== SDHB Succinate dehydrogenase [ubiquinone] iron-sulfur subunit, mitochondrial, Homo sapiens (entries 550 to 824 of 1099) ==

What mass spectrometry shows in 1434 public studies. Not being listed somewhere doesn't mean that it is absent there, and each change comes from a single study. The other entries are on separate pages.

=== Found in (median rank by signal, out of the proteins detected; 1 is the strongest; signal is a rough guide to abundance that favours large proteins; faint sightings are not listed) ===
skin-derived mast cells	#1200 of 4100 (1 study)
MEL202 R625G-DEG cells	#1700 of 7900 (1 study)
ovarian clear cell carcinoma cells	#1500 of 6100 (1 study)
SiHa cells (Homo sapiens with Human papillomavirus type 16)	#1200 of 3900 (1 study)
skeletal muscle myotubes	#1100 of 3400 (2 studies, 1100 to 1200)
iPSC-derived neurons	#1600 of 6800 (6 studies, 1000 to 2500)
glioblastoma stem cells	#1100 of 2900 (2 studies, 1000 to 1100)
KG-1 cells	#1500 of 6000 (1 study)
SUP-T1 cells	#1100 of 3100 (1 study)
liver sinusoidal endothelial cells	#1600 of 6800 (1 study)
brain microvascular endothelial cells	#1400 of 4900 (5 studies, 1000 to 2100)
KG-1a cells	#1500 of 6000 (1 study)
TT cells	#1800 of 8100 (1 study)
olfactory bulb	#1100 of 3000 (2 studies, 870 to 1300)
D283 Med cells	#2000 of 9600 (1 study)
RMG-1 cells	#1000 of 2500 (1 study)
RCC4 cells	#1600 of 6300 (1 study)
conventional CD4+ T cells	#1100 of 3000 (1 study)
iPSC-derived dopaminergic neurons	#1900 of 8800 (1 study)
meninges	#1100 of 2800 (2 studies, 770 to 1300)
HPB-ALL cells	#1100 of 3200 (1 study)
synovial membrane	#1700 of 7000 (1 study)
iPSC-derived cardiomyocyte differentiation culture	#1300 of 4400 (1 study)
tumor	#1600 of 6200 (1 study)
differentiated neural progenitor cells	#1600 of 5900 (1 study)
infrarenal aorta	#980 of 2300 (1 study)
3D bone model	#1200 of 3300 (1 study)
HFF-1 cells	#1400 of 4700 (4 studies, 980 to 1900)
macrophages	#1200 of 3600 (2 studies)
oocytes	#900 of 1900 (1 study)
A549-hACE2 cells	#1700 of 6700 (1 study)
NUGC cells	#980 of 2200 (1 study)
Mono-Mac-6 cells	#1600 of 6000 (1 study)
brain organoids (Homo sapiens with Oropouche virus)	#1500 of 5200 (1 study)
WI-38 cells	#1000 of 2500 (1 study)
epiretinal membrane	#700 of 1200 (1 study)
U251 cells	#1500 of 5400 (3 studies, 650 to 1900)
prostate	#1000 of 2500 (3 studies, 1000 to 1100)
CHLA-266 cells	#1100 of 2700 (1 study)
exocrine pancreas parenchyma	#1000 of 2500 (1 study)
KARPAS-45 cells	#1200 of 3400 (1 study)
amniotic fluid cells	#1100 of 2700 (1 study)
epidermis of skin equivalent	#1300 of 3700 (1 study)
hTERT-BJ-5ta fibroblasts	#1000 of 2300 (1 study)
activated CD4+ T cells	#1200 of 3400 (1 study)
UM-UC-3 cells	#1300 of 4100 (2 studies, 1200 to 1500)
hTERT RPE-1 cells	#1800 of 7100 (3 studies, 1100 to 2100)
HSB-2 cells	#1200 of 3300 (1 study)
renal proximal tubular epithelial cells	#1800 of 7500 (1 study)
HPDE cells	#1100 of 2500 (1 study)
MDA-MB-415 cells	#1300 of 4000 (1 study)
SUIT-2 cells	#1000 of 2300 (2 studies, 840 to 1200)
CFPAC-1 cells	#980 of 2200 (2 studies, 860 to 1100)
Huh1 cells	#1600 of 5900 (2 studies, 800 to 2400)
A549-hACE2 cells (Homo sapiens with Severe acute respiratory syndrome coronavirus 2)	#1700 of 6700 (1 study)
H4 neuroglioma cells	#1200 of 3500 (1 study)
urothelial tumoroids	#1300 of 3800 (1 study)
internal thoracic artery endothelial cells	#1200 of 3000 (1 study)
lymphoblastoid cells	#1300 of 3600 (2 studies, 1200 to 1400)
iPSC-derived skeletal muscle cells	#730 of 1200 (1 study)
iris	#1100 of 2800 (1 study)
SKM-1 cells	#1700 of 6000 (1 study)
RS4;11 cells	#1600 of 5800 (1 study)
LS1034 cells	#1900 of 7900 (1 study)
skull bone marrow	#1400 of 4300 (1 study)
coronary artery smooth muscle cells	#1300 of 3600 (2 studies)
iPSC-derived midbrain progenitor cells	#1800 of 6700 (1 study)
A375 cells	#1700 of 5900 (14 studies, middle half 1300 to 1800)
bronchial epithelial cells	#1500 of 4600 (2 studies, 690 to 2200)
HEK293A cells	#1400 of 4400 (1 study)
diffuse intrinsic pontine glioma cells	#1100 of 2600 (1 study)
renal proximal tubular epithelial cells (Homo sapiens with BK polyomavirus)	#1900 of 7500 (1 study)
PL45 cells	#1100 of 2500 (1 study)
SCC13 cells	#1400 of 4400 (1 study)
JeKo-1 cells	#1600 of 5500 (1 study)
PLB-985 cells	#1700 of 5900 (1 study)
T2 cells	#1500 of 4700 (1 study)
SK-MEL-239 cells	#1500 of 4700 (1 study)
92-1 cells	#1200 of 2900 (1 study)
bone marrow mesenchymal progenitor cells	#1300 of 3500 (1 study)
ML-2 cells	#1700 of 5800 (1 study)
KGN cells	#1400 of 4100 (3 studies, 1200 to 1500)
iPSC-derived cortical neurons	#1600 of 5500 (2 studies, 1100 to 2100)
SK-MEL-2 cells	#1800 of 6600 (1 study)
OE33 cells	#1500 of 4600 (2 studies)
RD cells (Homo sapiens with Enterovirus A71)	#1100 of 2600 (1 study)
OE19 cells	#1300 of 3200 (1 study)
blood platelets	#1100 of 2600 (4 studies, 800 to 1200)
MNT-1 cells	#1700 of 5800 (2 studies, 970 to 2400)
EOL-1 cells	#1700 of 5900 (1 study)
HCA2 fibroblasts	#1000 of 2000 (1 study)
HK-2 cells	#1500 of 4600 (2 studies, 850 to 2200)
thrombus	#1100 of 2300 (1 study)
cortical organoids	#1600 of 4900 (4 studies, 610 to 1700)
femoral artery	#1400 of 3600 (1 study)
GAMG cells	#1900 of 7000 (2 studies, 1600 to 2100)
intermediate monocytes	#1500 of 4100 (1 study)
epithelial cells	#1200 of 2900 (1 study)
placenta	#1000 of 2000 (2 studies, 870 to 1200)
glioblastoma tumor	#1300 of 3100 (1 study)
bone marrow stromal stem cells	#1400 of 3700 (1 study)
BT-474 cells	#1700 of 5600 (3 studies, 1100 to 2600)
hCMEC/D3 cells	#1700 of 5500 (2 studies, 1300 to 2100)
UPMM2 cells	#1300 of 3000 (1 study)
PL-21 cells	#1800 of 5700 (1 study)
RKO cells	#1700 of 5200 (9 studies, middle half 1400 to 2100)
low-density neutrophils	#1300 of 3200 (1 study)
lentoid bodies	#2200 of 8700 (1 study)
liver microtissues	#850 of 1300 (1 study)
dermal lymphatic endothelial cells	#1600 of 4600 (1 study)
CHME3 cells	#1400 of 3800 (1 study)
SW48 cells	#1400 of 3400 (1 study)
myotubes	#1200 of 2500 (3 studies, 820 to 2000)
blastocyst	#1800 of 5800 (1 study)
N/TERT keratinocytes	#1600 of 4700 (1 study)
WPMY-1 cells	#1300 of 3100 (1 study)
honeycomb cyst airway	#1400 of 3500 (1 study)
ALL-SIL cells	#1400 of 3300 (1 study)
pancreatic tumor stroma	#1000 of 1900 (1 study)
THP-1 cells (Homo sapiens with Mycobacterium marinum)	#1300 of 3100 (1 study)
meibomian gland carcinoma cells	#1500 of 3800 (1 study)
CCRF-CEM cells	#1400 of 3600 (1 study)
fibroblasts (Homo sapiens with Murine respirovirus)	#2100 of 7300 (1 study)
olfactory neuroepithelial cells	#1300 of 2900 (1 study)
gingival crevicular fluid (Homo sapiens with microbial community)	#1200 of 2500 (1 study)
JSQ-3 cells	#1400 of 3300 (1 study)
endothelial cells	#1600 of 4300 (1 study)
epidermal keratinocytes	#1400 of 3400 (2 studies, 1300 to 1500)
blood neutrophils	#1500 of 3800 (9 studies, middle half 1300 to 1600)
Tig120 fibroblasts	#1400 of 3500 (1 study)
foreskin fibroblasts	#1300 of 3000 (3 studies, 1100 to 1500)
pancreatic ductal adenocarcinoma cells	#920 of 1400 (1 study)
THP-1 macrophages	#1800 of 5200 (6 studies, 800 to 2200)
lymphoma cell lines	#2300 of 9100 (1 study)
epidermis	#1200 of 2200 (2 studies, 1000 to 1300)
H1975 cells	#1400 of 3000 (1 study)
LNCaP-abl cells	#1100 of 1900 (1 study)
MDA-MB-231-LM2 cells	#1800 of 5600 (1 study)
GSC456 glioblastoma stem cells	#2100 of 7000 (1 study)
brainstem organoids	#1400 of 3000 (1 study)
NCI-H1568 cells	#2100 of 7200 (1 study)
SGBS preadipocytes	#1300 of 2600 (1 study)
mesenchymal stem cells	#1700 of 4800 (4 studies, 670 to 2300)
P12-ICHIKAWA cells	#1400 of 3300 (1 study)
monocyte-derived dendritic cells	#1200 of 2100 (1 study)
PEER cells	#1500 of 3400 (1 study)
blood outgrowth endothelial cells	#2300 of 8300 (1 study)
germinal vesicle oocytes	#2000 of 6000 (1 study)
U937 cells	#1800 of 5400 (6 studies, 850 to 1900)
carotid artery	#1200 of 2200 (1 study)
olfactory mucosa	#1500 of 3300 (1 study)
A375R cells	#1900 of 5600 (1 study)
A673 cells	#2000 of 5900 (2 studies, 1800 to 2100)
Caki-1 cells	#1400 of 2800 (2 studies, 1100 to 1600)
glomerulus	#1100 of 1900 (3 studies, 550 to 1200)
BJ-5ta cells	#2100 of 6400 (1 study)
pancreatic cancer cell lines	#1500 of 3500 (1 study)
iPS cells	#1600 of 3800 (4 studies, 1300 to 2000)
pancreatic stroma	#1200 of 2000 (1 study)
vertebra bone marrow	#1900 of 5400 (1 study)
differentiated neurons	#1500 of 3200 (1 study)
SQ20B cells	#1500 of 3200 (1 study)
MO3.13 cells	#1300 of 2600 (2 studies)
pelvis bone marrow	#2000 of 5500 (1 study)
ACH-3P cells	#1300 of 2600 (1 study)
iPSC-derived podocytes	#1500 of 3400 (1 study)
MOLT-16 cells	#1500 of 3400 (1 study)
podocytes	#1400 of 2700 (2 studies, 1200 to 1600)
embryoid bodies	#2300 of 7200 (1 study)
BxPC-3 cells	#1500 of 3300 (3 studies, 1400 to 1600)
RT-112 cells	#1400 of 2600 (1 study)
iPSC-derived neuronal cells	#2300 of 7600 (1 study)
VM-Cub-1 cells	#1300 of 2400 (1 study)
ME-1 cells	#2000 of 5800 (1 study)
bronchial epithelial cells (Homo sapiens with Severe acute respiratory syndrome-related coronavirus)	#2000 of 5400 (1 study)
LN-18 cells	#1300 of 2300 (1 study)
bronchial epithelial cells (Homo sapiens with Severe acute respiratory syndrome coronavirus 2)	#2000 of 5400 (1 study)
RPTEC/TERT1 cells	#1600 of 3300 (2 studies, 1400 to 1700)
cultured breast cell line	#2200 of 6900 (1 study)
A1847 cells	#1800 of 4400 (1 study)
MCF7 and T47D cells	#2400 of 7400 (1 study)
NB1 cells	#2500 of 8300 (2 studies, 940 to 4100)
H1792 cells	#1500 of 2900 (1 study)
dermal microvascular endothelial cells	#2300 of 6700 (2 studies, 650 to 3900)
medulla oblongata	#1500 of 2900 (1 study)
H9 embryonic stem cells	#1900 of 4600 (1 study)
1411H cells	#1300 of 2100 (1 study)
Capan-2 cells	#1400 of 2400 (3 studies, 840 to 1600)
2-cell embryo	#2200 of 6100 (1 study)
ChiPS4 cells	#1700 of 3900 (1 study)
HMEC-1 cells	#1600 of 3300 (1 study)
neutrophils	#1500 of 2900 (5 studies, 690 to 1600)
HCCLM3 cells	#2100 of 5800 (1 study)
RPE1 cells	#1800 of 3800 (4 studies, 1000 to 1800)
Caki-2 cells	#1600 of 3300 (1 study)
circulating osteoprogenitor cells	#1500 of 2900 (1 study)
SK-HEP-1 cells	#1700 of 3600 (1 study)
HPNE cells	#2000 of 4900 (1 study)
ABC-1 cells	#1700 of 3300 (1 study)
decidua	#1300 of 1900 (1 study)
ACHN cells	#1700 of 3400 (1 study)
cortical plate	#1500 of 2600 (1 study)
lymph node	#1300 of 2000 (1 study)
MRC-5 cells	#2000 of 4700 (2 studies, 1500 to 2400)
intrahepatic cholangiocarcinoma cell lines	#1500 of 2700 (1 study)
tear fluid	#1700 of 3200 (2 studies, 1400 to 1900)
dental pulp stem cells	#2000 of 4400 (1 study)
fibroblastic foci	#1500 of 2700 (1 study)
MKN cells	#1400 of 2200 (1 study)
ReN-derived astrocytes	#1400 of 2300 (1 study)
hepatocyte-like cells	#1700 of 3300 (1 study)
ventricular zone	#1500 of 2600 (1 study)
SW1710 cells	#1500 of 2500 (1 study)
AsPC-1 cells	#2500 of 6700 (1 study)
hESC-derived organoids	#2600 of 7200 (1 study)
1BR3-hTERT cells	#2600 of 7400 (1 study)
frontal lobe	#1700 of 3000 (1 study)
H1688 cells	#1400 of 2200 (1 study)
A549-ACE2 cells (Homo sapiens with Severe acute respiratory syndrome-related coronavirus)	#2400 of 5700 (1 study)
WM-266-4 cells	#1500 of 2500 (1 study)
MRC-5 cells (Homo sapiens with Simian adenovirus Y25 with Severe acute respiratory syndrome coronavirus 2)	#2400 of 5900 (1 study)
SCC61 cells	#1800 of 3300 (1 study)
SU-DIPGXIII cells	#1600 of 2600 (1 study)
DKFZ-BT40 cells	#2400 of 5600 (1 study)
SCaBER cells	#2300 of 5400 (1 study)
Patu-T cells	#1700 of 2800 (1 study)
trigeminal ganglion	#1500 of 2300 (1 study)
hepatic progenitor cells	#1900 of 3400 (1 study)
LGG275 astrocytoma cells	#2400 of 5300 (1 study)
small airway	#1700 of 2600 (1 study)
NCI-H838 cells	#1800 of 3100 (1 study)
neuroblastoma cells	#2000 of 3800 (1 study)
H226 cells	#1900 of 3100 (1 study)
HFF-1 cells (Homo sapiens with Monkeypox virus)	#1800 of 3000 (1 study)
451Lu cells	#2100 of 4000 (1 study)
SNU-423 cells	#2700 of 6600 (1 study)
OCI cells	#1800 of 2900 (1 study)
COR-L24 cells	#3200 of 8500 (1 study)
neuroepithelial stem cells	#2000 of 3200 (1 study)
LN-229 cells	#1900 of 2900 (1 study)
2102Ep cells	#2000 of 3200 (1 study)
Hep3B2.1-7 cells	#2900 of 6600 (1 study)
HFF cells infected with parasites (Toxoplasma gondii with Homo sapiens)	#2300 of 4000 (1 study)
myoblasts	#2100 of 3400 (1 study)
myoblasts (Homo sapiens with Zika virus)	#2100 of 3300 (1 study)
TIG-3 cells	#3000 of 6700 (1 study)
pluripotent stem cell-derived neurons	#2400 of 4100 (1 study)
BT40 cells	#2700 of 4600 (1 study)
naive pluripotent stem cells	#2700 of 4300 (1 study)
NBL-S cells	#2600 of 3900 (1 study)
LM2 cells	#4100 of 7400 (1 study)
mesangial cells	#4200 of 6800 (1 study)

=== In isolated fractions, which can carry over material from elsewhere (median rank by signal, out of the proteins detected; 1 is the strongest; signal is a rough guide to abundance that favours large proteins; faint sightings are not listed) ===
K562 cells, mitochondria	#60 of 3100 (1 study)
glomerulus, cellular fraction	#91 of 2300 (1 study)
kidney tubulointerstitium, cellular fraction	#92 of 2000 (1 study)
K562 cells, mitochondria insoluble fraction	#110 of 2700 (1 study)
MCF-12F cells, mitochondria	#98 of 2100 (1 study)
HEK293T cells, mitochondria	#120 of 2800 (3 studies, 44 to 120)
substantia nigra, synaptosomes	#77 of 1100 (1 study)
HCT116 cells, mitochondria	#110 of 1900 (2 studies, 97 to 130)
HEK293 cells, mitochondria	#140 of 2900 (7 studies, 23 to 290)
fibroblasts, mitochondria	#140 of 2300 (1 study)
skeletal muscle, mitochondria-enriched fraction	#96 of 1100 (1 study)
angular gyrus, Sarkosyl-soluble fraction	#200 of 4000 (1 study)
NCI-H358 tumoroids, extracellular matrix extract	#160 of 2500 (1 study)
liver, microsomes	#220 of 3800 (1 study)
MDA-MB-231 cells, mitochondria	#170 of 2100 (1 study)
liver, low-speed pellet	#230 of 3600 (1 study)
SH-SY5Y cells, mitochondria	#210 of 3000 (1 study)
HEK293F cells, microsomes	#250 of 3500 (1 study)
U2OS cells, mitochondrial membranes	#250 of 3600 (1 study)
U2OS cells, mitochondria-enriched membranes	#290 of 3900 (1 study)
cerebral cortex, synaptoneurosomes	#350 of 5400 (1 study)
T47D cells, mitochondria	#220 of 2100 (1 study)
K562 cells, mitochondria soluble fraction	#240 of 2200 (1 study)